Intracellular polar metabolites of human 786-O clear cell renal carcinoma cells grown in Plasmax

786-O is a widely used clear cell renal cell carcinoma line derived from a primary tumour; it lacks functional VHL, so HIF-2α is constantly active. The cells were grown in Plasmax, a medium modelled on human plasma, with a small amount of fetal bovine serum. Polar metabolites were extracted with cold methanol–acetonitrile–water scaled to cell number and measured by HILIC LC-MS.

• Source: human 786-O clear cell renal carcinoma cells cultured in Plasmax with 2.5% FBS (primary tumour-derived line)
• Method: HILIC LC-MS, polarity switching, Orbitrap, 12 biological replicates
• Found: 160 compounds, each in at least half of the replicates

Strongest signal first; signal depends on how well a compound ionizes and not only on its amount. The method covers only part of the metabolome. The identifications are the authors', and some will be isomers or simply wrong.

Molecule	Seen in
Creatine	12/12
Carnitine	12/12
Proline	12/12
Phosphocholine	12/12
Glutamic acid	12/12
CAR 2:0	12/12
Glycerophosphocholine	12/12
Taurine	12/12
Betaine	12/12
Glutathione	12/12
Malic acid	12/12
Citric acid	12/12
Creatinine	12/12
Pantothenic acid	12/12
Aspartic acid	12/12
Orotidine	12/12
2-Oxoglutaric acid	12/12
Glutamine	12/12
CAR 4:0	12/12
Gluconic acid	12/12
Lactic acid	12/12
CAR 3:0	12/12
Histidine	12/12
2-Hydroxyglutaric acid	12/12
Leucine	12/12
Isoleucine	12/12
N-Acetylaspartic acid	12/12
Pyroglutamic acid	12/12
N-Acetylserine	12/12
Uric acid	12/12
Choline	12/12
Valine	12/12
Alanine	12/12
Citrulline	12/12
Tryptophan	12/12
Phenylalanine	12/12
Inositol	12/12
ATP	12/12
NAD+	12/12
beta-Citrylglutamic acid	12/12
Threonine	12/12
UDP-N-acetylglucosamine	12/12
Arginine	12/12
Fumaric acid	12/12
Aconitic acid	12/12
Glycerophosphoethanolamine	12/12
Tyrosine	12/12
UDP-glucose	12/12
UTP	12/12
S-Adenosylmethionine	12/12
Thiamine	12/12
Methionine	12/12
Ophthalmic acid	12/12
ADP	12/12
beta-Alanine	12/12
Dihydroxyacetone phosphate	12/12
Deoxycarnitine	12/12
Glucose	12/12
N-Acetylglutamic acid	12/12
CAR 5:0	12/12
Lysine	12/12
Dihydroorotic acid	12/12
UDP	12/12
Methylmalonylcarnitine or Succinylcarnitine	12/12
Orotic acid	12/12
Methylhistidine	12/12
2-Phosphoglyceric acid or 3-Phosphoglyceric acid	12/12
Succinic acid	12/12
Glyceraldehyde 3-phosphate	12/12
4-Hydroxyproline	12/12
Asparagine	12/12
Pyruvic acid	12/12
N-Acetylmethionine	12/12
5'-Methylthioadenosine	12/12
Cyclic ADP-ribose	12/12
Cysteinylglycine	12/12
AMP	12/12
Fructose bisphosphate	12/12
Adenosine	12/12
Glucuronic acid	12/12
N-Acetylalanine	12/12
N-Acetylneuraminic acid	12/12
CTP	12/12
Glucose 6-phosphate	12/12
Xanthine	12/12
Aminoadipic acid	12/12
Dimethylarginine	12/12
Phosphoenolpyruvic acid	12/12
N-Acetylhistidine	12/12
GTP	12/12
S-Adenosylhomocysteine	12/12
N-Carbamoylaspartic acid	12/12
Glycerol 3-phosphate	12/12
CMP-N-acetylneuraminic acid	12/12
Carnosine	12/12
Pentose phosphate	12/12
N6,N6,N6-Trimethyllysine	12/12
Serine	12/12
Malonic acid	11/12
GDP	12/12
UMP	12/12
Fructose 6-phosphate	12/12
CAR 6:0	12/12
CDP	12/12
Deoxycytidine	12/12
Glutathione disulfide	12/12
Ketoleucine or Ketoisoleucine	12/12
Hypoxanthine	12/12
5-Aminolevulinic acid	12/12
gamma-Glutamylglutamic acid	12/12
N-Acetylhexosamine phosphate	12/12
Cytosine	12/12
Acetyl-CoA	12/12
dTTP	12/12
CDP-choline	12/12
N-Acetylglutamine	12/12
Glycine	12/12
AICAR	12/12
Cytidine	12/12
4-Hydroxyphenyllactic acid	12/12
4-Guanidinobutanoic acid	12/12
CAR 3:0;DC	12/12
Homoarginine	12/12
Hypotaurine	12/12
Deoxyribose 5-phosphate	12/12
NADPH	12/12
NADP+	12/12
ADP-ribose	12/12
CAR 18:0	12/12
GMP	12/12
Ornithine	12/12
Glucose 1-phosphate	12/12
Uridine	12/12
CMP	12/12
Inosine	12/12
GDP-glucose	12/12
FAD	12/12
S-Lactoylglutathione	12/12
S-Succinylglutathione	12/12
CAR 14:0	12/12
6-Phosphogluconic acid	12/12
Cystathionine	12/12
Guanosine	12/12
gamma-Glutamylcysteine	12/12
IMP	12/12
CDP-ethanolamine	12/12
N-Acetylarginine	12/12
Deoxyadenosine	12/12
Mevalonate 5-pyrophosphate	12/12
cAMP	12/12
Methionine sulfoxide	12/12
epsilon-(gamma-Glutamyl)lysine	12/12
Cysteic acid	12/12
NADH	12/12
Sedoheptulose 7-phosphate	12/12
dCTP	12/12
dATP	12/12
SAICAR	12/12
Argininosuccinic acid	12/12
S-(2-Succinyl)cysteine	12/12

Creatine and carnitine dominate, followed by proline, phosphocholine, glutamate and acetylcarnitine.